## Rattus norvegicus Ebpl, EBP like [D3ZXC8]

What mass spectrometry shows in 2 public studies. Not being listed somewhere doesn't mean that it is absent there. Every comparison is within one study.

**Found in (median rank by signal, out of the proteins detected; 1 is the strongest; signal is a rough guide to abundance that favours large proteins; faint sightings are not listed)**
spermatids [no. 1800 of 4200 (1 study)]
primary hepatocytes [no. 1300 of 2200 (1 study)]
spermatocytes [no. 2300 of 4300 (1 study)]